# UL16 Cytoplasmic envelopment protein 2, Human herpesvirus 1

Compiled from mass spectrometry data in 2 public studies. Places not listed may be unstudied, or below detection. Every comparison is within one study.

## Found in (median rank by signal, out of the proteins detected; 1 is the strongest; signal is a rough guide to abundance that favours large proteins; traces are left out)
  iPSC-derived neurons (Homo sapiens with Human alphaherpesvirus 1) — rank 2400 of 8400 (1 study)
  monocyte-derived mature dendritic cells (Homo sapiens with Human alphaherpesvirus 2) — rank 2200 of 3900 (1 study)
  monocyte-derived mature dendritic cells (Homo sapiens with Human alphaherpesvirus 1) — rank 2400 of 3900 (1 study)

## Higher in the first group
  HSV-1 (MOI 0.1, 5 days) vs mock infection, in human iPSC-derived (KOLF2.1J) neurons differentiated for 21 days: 32-fold (n=3)
  HSV-1 (MOI 1, 5 days) vs mock infection, in human iPSC-derived (KOLF2.1J) neurons differentiated for 21 days: 36-fold (n=3)
  HSV-1 (MOI 5, 5 days) vs mock infection, in human iPSC-derived (KOLF2.1J) neurons differentiated for 21 days: 38-fold (n=3)
  HSV-1 infection (8 h) vs mock infection, in monocyte-derived mature dendritic cells generated in culture from human blood: quantified only in HSV-1 8 h (n=3)
  HSV-2 infection (16 h) vs mock infection, in monocyte-derived mature dendritic cells generated in culture from human blood: quantified only in HSV-2 16 h (n=3)